Title: Mus musculus Rsl1d1 – Ribosomal L1 domain-containing protein 1 [Q8BVY0] (entries 1 to 215 of 430)

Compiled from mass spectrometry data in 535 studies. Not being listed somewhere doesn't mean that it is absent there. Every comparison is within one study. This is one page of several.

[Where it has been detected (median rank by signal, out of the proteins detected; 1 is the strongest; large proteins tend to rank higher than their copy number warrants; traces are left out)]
- LM3 cells: #260 of 5800 (1 study)
- IMG microglial cells: #320 of 7700 (2 studies, 230 to 400)
- gastruloids: #270 of 5000 (1 study)
- pluripotent stem cells: #330 of 7000 (1 study)
- blood progenitor cells: #370 of 8300 (1 study)
- retinal progenitor cells: #290 of 4700 (1 study)
- CGR8 cells: #330 of 6000 (1 study)
- embryonic stem cells: #330 of 4900 (26 studies, middle half 240 to 500)
- pancreatic cancer organoids: #340 of 5100 (1 study)
- BMA3.1A7 cells: #360 of 5500 (1 study)
- cancer-associated fibroblasts: #370 of 5500 (1 study)
- CD8+ T cells: #410 of 6500 (15 studies, middle half 260 to 560)
- preCFU-E bone marrow progenitors: #340 of 4400 (1 study)
- Neuro-2a cells: #370 of 5200 (4 studies, 340 to 450)
- spermatocytes: #430 of 7000 (1 study)
- T-cell blasts: #350 of 4100 (1 study)
- cytotoxic T cells: #450 of 6600 (5 studies, 380 to 500)
- activated B cells: #510 of 7800 (2 studies, 440 to 590)
- Pfa1 cells: #380 of 4100 (1 study)
- immortalized bone marrow-derived macrophages: #400 of 4400 (5 studies, 200 to 830)
- head: #460 of 5800 (1 study)
- Y1 cells: #350 of 3400 (1 study)
- Ba/F3 cells: #430 of 4900 (3 studies, 280 to 500)
- embryo: #470 of 5700 (1 study)
- B16-F10 cells: #540 of 7400 (1 study)
- MEF cells: #450 of 5100 (1 study)
- CT26 cells: #290 of 2100 (1 study)
- lymph node T cells: #540 of 7000 (1 study)
- J774A.1 cells: #360 of 3200 (2 studies, 230 to 500)
- MH22a cells: #530 of 6300 (1 study)
- BV-2 cells: #530 of 6000 (5 studies, 220 to 880)
- Th17 cells: #480 of 4600 (2 studies, 360 to 590)
- blastocyst: #460 of 4200 (5 studies, 220 to 960)
- RIL-175 cells: #310 of 1900 (1 study)
- spinal cord stem cell cultures: #500 of 4900 (1 study)
- J774A.1 cells (Mus musculus with Mycobacterium smegmatis): #140 of 390 (1 study)
- muscle satellite cells: #370 of 2700 (1 study)
- LLC cells: #530 of 5500 (1 study)
- small cell lung cancer cells: #550 of 5700 (1 study)
- lung adenocarcinoma cells: #540 of 5500 (1 study)
- E0771 cells: #560 of 6000 (1 study)
- CLU177 cells: #480 of 4100 (1 study)
- kidney medullary cells: #490 of 4200 (1 study)
- fetal liver HSPCs: #460 of 3800 (1 study)
- NIH-3T3 cells: #520 of 4600 (8 studies, middle half 460 to 620)
- colon epithelium (Mus musculus with Citrobacter rodentium): #620 of 6300 (1 study)
- MutuDC cells: #630 of 6400 (1 study)
- preMegE bone marrow progenitors: #520 of 4200 (1 study)
- lung tumor-derived cells: #340 of 1800 (1 study)
- T cells: #570 of 5100 (4 studies, 430 to 800)
- Hoxb8 progenitor cells: #560 of 4800 (1 study)
- spermatogonia: #620 of 5900 (2 studies, 610 to 640)
- tenocytes: #640 of 6200 (1 study)
- anterior presomitic mesoderm: #710 of 7500 (1 study)
- naive CD8+ T cells: #560 of 4700 (2 studies, 360 to 760)
- mIMCD-3 cells: #600 of 5100 (2 studies, 300 to 900)
- LSK hematopoietic stem and progenitor cells: #330 of 1500 (1 study)
- hematopoietic progenitor cells: #680 of 6600 (1 study)
- neuroblastoma tumor: #770 of 8200 (2 studies, 510 to 1000)
- fibroblasts: #680 of 6400 (2 studies, 280 to 1100)
- RAW264.7 cells: #620 of 5100 (4 studies, 470 to 1200)
- bone marrow inflammatory monocytes: #720 of 6700 (1 study)
- posterior presomitic mesoderm: #760 of 7400 (1 study)
- lineage-negative bone marrow cells: #570 of 4000 (1 study)
- osteoclasts: #540 of 3400 (1 study)
- hepatoma cells: #870 of 8600 (1 study)
- somites: #830 of 7500 (1 study)
- primary myoblasts: #710 of 5000 (2 studies, 240 to 1200)
- natural killer cells: #680 of 4600 (2 studies, 660 to 700)
- Pfa1 embryonic fibroblasts: #440 of 1900 (1 study)
- naive CD4+ T cells: #600 of 3500 (4 studies, 390 to 1400)
- embryonic fibroblasts: #720 of 4800 (26 studies, middle half 560 to 1100)
- induced regulatory T cells: #640 of 3800 (1 study)
- TtT/GF cells: #470 of 2000 (1 study)
- B cells: #820 of 6000 (3 studies, 820 to 2100)
- paw skin: #900 of 6900 (2 studies, 640 to 1200)
- leukemia stem cells: #840 of 6100 (2 studies, 450 to 1200)
- immortalized macrophages: #640 of 3400 (2 studies, 440 to 840)
- Hepa 1-6 cells: #860 of 6100 (2 studies, 590 to 1100)
- embryo head: #950 of 7400 (1 study)
- 8-cell embryo: #690 of 3900 (2 studies, 550 to 830)
- Th2 cells: #960 of 7200 (2 studies, 410 to 1500)
- marginal zone B cells: #810 of 4900 (1 study)
- splenic marginal zone B cells: #810 of 4900 (1 study)
- pancreatic cancer cells: #980 of 7100 (1 study)
- bone marrow pro/pre-B cells: #750 of 4200 (1 study)
- spleen B cells: #900 of 5900 (2 studies, 770 to 1000)
- spinal cord neural stem cells: #880 of 5400 (1 study)
- thymus: #1100 of 7900 (2 studies, 1000 to 1100)
- CD4+ T cells: #960 of 6100 (9 studies, middle half 790 to 1100)
- bone marrow monocytes: #790 of 4100 (1 study)
- intestinal organoids: #860 of 4600 (3 studies, 420 to 1100)
- Hoxb8-FL cells: #660 of 2600 (1 study)
- neural stem cells: #830 of 4000 (3 studies, 490 to 1100)
- ML-1 cells: #1200 of 7000 (1 study)
- EpH4 cells: #590 of 1800 (1 study)
- colon crypt stem cells: #560 of 1600 (1 study)
- AML cells: #1000 of 5600 (1 study)
- muscle stem cells: #1100 of 5900 (2 studies, 820 to 1400)
- neural progenitor cells: #990 of 4600 (2 studies, 480 to 1500)
- cortical GFP-negative cells: #940 of 3900 (2 studies, 270 to 1600)
- AML12 cells: #960 of 4100 (3 studies, 880 to 1200)
- macrophages: #1200 of 5500 (2 studies, 840 to 1500)
- inhibitory forebrain neurons: #990 of 3800 (1 study)
- mammary tumor cells: #860 of 2800 (2 studies, 550 to 1200)
- lymph node fibroblastic reticular cells: #870 of 2800 (1 study)
- Paneth cells: #1100 of 4600 (1 study)
- Paneth cells (Mus musculus with Salmonella enterica): #1100 of 4600 (1 study)
- cardiac endothelial cells: #780 of 2100 (1 study)
- C2C12 cells: #1300 of 6100 (2 studies, 1100 to 1500)
- hematopoietic stem cells: #670 of 1500 (3 studies, 420 to 2000)
- B16 cells: #1300 of 5600 (1 study)
- morula: #990 of 3300 (3 studies, 490 to 1800)
- KP-1 cells: #1000 of 3600 (1 study)
- RAW264.7 cells (Mus musculus with Streptococcus suis): #920 of 2800 (1 study)
- colon absorptive progenitor cells: #700 of 1600 (1 study)
- rod photoreceptors: #570 of 1100 (1 study)
- cortical neurons: #1400 of 5800 (4 studies, 1000 to 1900)
- intestinal epithelial cells: #1500 of 7300 (1 study)
- spleen: #1500 of 6600 (11 studies, middle half 940 to 2200)
- 4-cell embryo: #1100 of 3600 (2 studies)
- pancreas: #1600 of 7000 (3 studies, 1300 to 1600)
- peritoneal macrophages: #1600 of 6800 (1 study)
- lung tumor: #1400 of 5000 (2 studies, 920 to 1800)
- cardiac outflow tract: #1500 of 6200 (1 study)
- forebrain excitatory neurons: #1300 of 4700 (1 study)
- splenic CD4+ T cells: #810 of 1700 (1 study)
- pre-B cells: #1100 of 3000 (2 studies, 480 to 1700)
- gastric epithelial cells: #1300 of 4400 (1 study)
- bEnd.3 cells: #1500 of 5300 (2 studies, 700 to 2200)
- bone marrow: #1600 of 6200 (3 studies, 1400 to 3600)
- NCU10K cells: #1200 of 3600 (1 study)
- pericytes: #1500 of 5000 (1 study)
- γδT17 cells: #1600 of 6100 (1 study)
- Hoxb8-derived macrophages: #1500 of 5100 (2 studies, 1400 to 1600)
- colon epithelial cells: #1400 of 4700 (5 studies, 210 to 2700)
- neural retina: #1700 of 6200 (2 studies, 1100 to 2200)
- small intestine epithelium: #1400 of 4200 (2 studies, 1000 to 1700)
- cortical cultures: #700 of 1100 (1 study)
- pancreatic epithelial cells: #1600 of 5400 (1 study)
- glomerular endothelial cells: #1400 of 4000 (1 study)
- bone marrow-derived macrophages: #1500 of 5100 (11 studies, middle half 1300 to 2100)
- spinal cord macrophages: #2000 of 8400 (1 study)
- cultured microglia: #1800 of 7000 (1 study)
- NSC-34 cells: #1700 of 6300 (1 study)
- intestinal crypts: #1400 of 3800 (2 studies, 850 to 1900)
- splenic red pulp macrophages: #1800 of 6400 (1 study)
- KPK cells: #1400 of 3700 (1 study)
- N9 microglia: #1800 of 6300 (1 study)
- kidney abscess (Mus musculus with Staphylococcus aureus): #1000 of 2100 (1 study)
- jejunum: #1900 of 6700 (2 studies, 1700 to 2100)
- 3T3-L1 adipocytes: #1300 of 3000 (1 study)
- colon enterocytes: #920 of 1500 (1 study)
- kidney glomerulus: #2200 of 8800 (1 study)
- activated splenocytes: #1700 of 5000 (1 study)
- oocytes and preimplantation embryos: #1200 of 2600 (1 study)
- iKras PDAC cells: #1700 of 5100 (1 study)
- mini-oocytes: #1900 of 6000 (1 study)
- round spermatids: #1900 of 6100 (2 studies, 1800 to 2100)
- ileum: #1900 of 6100 (1 study)
- peritoneal exudate cells: #1700 of 4700 (1 study)
- skin: #1800 of 5100 (2 studies, 1100 to 2500)
- glomerulus: #1800 of 5100 (4 studies, 990 to 2300)
- mesangial cells: #1500 of 3500 (1 study)
- circle of Willis: #1600 of 4000 (1 study)
- 1-cell embryo: #1300 of 2500 (1 study)
- retina: #1800 of 4500 (11 studies, middle half 1000 to 2100)
- colon: #2100 of 6100 (6 studies, 990 to 2900)
- glomeruli: #2600 of 9700 (1 study)
- liver-recruited macrophages: #1800 of 4600 (1 study)
- C2C12 myoblasts: #1100 of 1700 (1 study)
- late 2-cell embryo: #1900 of 5200 (2 studies, 1300 to 2600)
- pelvis: #2100 of 6100 (1 study)
- liver sinusoidal endothelial cells: #2200 of 6500 (1 study)
- proximal colon: #2100 of 5900 (1 study)
- distal colon: #2200 of 6000 (1 study)
- testis: #2400 of 7200 (5 studies, 1800 to 5600)
- C2C12 myotubes: #2100 of 5400 (2 studies, 1800 to 2300)
- granulosa cells: #1600 of 3200 (1 study)
- pancreatic islets: #2400 of 7200 (4 studies, 1500 to 3300)
- forearm bone: #2300 of 6400 (1 study)
- cecal submucosal edema: #1300 of 2100 (1 study)
- MPC3 cells: #1500 of 2500 (1 study)
- kidney tubules: #2300 of 6100 (2 studies, 1900 to 2600)
- cortical thymic epithelial cells: #1600 of 2900 (1 study)
- lens: #1600 of 3100 (2 studies, 1500 to 1700)
- cecum: #1900 of 4200 (1 study)
- late 1-cell embryo: #2100 of 5200 (2 studies, 1300 to 3000)
- bone marrow-derived dendritic cells: #1700 of 3200 (1 study)
- liver: #2300 of 5500 (57 studies, middle half 1800 to 2700)
- microglia: #2400 of 6300 (7 studies, 160 to 5400)
- hepatocytes: #1900 of 3900 (5 studies, 630 to 2000)
- femur: #2400 of 6200 (1 study)
- abscess interface (Mus musculus with Staphylococcus aureus): #1500 of 2200 (1 study)
- nucleus pulposus: #2000 of 4300 (1 study)
- bone marrow-derived macrophages (Mus musculus with Mycobacterium avium): #1400 of 2100 (1 study)
- alveolar macrophages: #2000 of 4000 (1 study)
- podocytes: #2400 of 5500 (2 studies, 1200 to 3500)
- reprogrammed hepatocytes: #2000 of 3800 (1 study)
- back skin: #2000 of 3600 (1 study)
- calvarial osteoblasts: #2300 of 4800 (1 study)
- peritoneal mast cells: #2300 of 4700 (1 study)
- lung: #2600 of 6000 (12 studies, middle half 1900 to 3500)
- activated CD4+ T cells: #2300 of 4600 (2 studies, 2200 to 2400)
- heart: #2400 of 4900 (8 studies, middle half 1800 to 3200)
- ovary: #2800 of 6900 (2 studies)
- cardiomyocytes: #2600 of 5800 (2 studies, 1700 to 3500)
- muscle-tendon junction: #2000 of 3400 (1 study)
- kidney: #2900 of 6700 (10 studies, middle half 2600 to 3300)
- preosteoclasts: #2600 of 5600 (1 study)
- MII oocytes: #2500 of 5200 (2 studies, 1600 to 3500)
- forepaw: #2100 of 3500 (1 study)
- MIN6 cells: #2700 of 5600 (2 studies, 2000 to 3400)
- lung fibroblasts: #3000 of 7100 (1 study)
- primary neurons: #3500 of 9200 (1 study)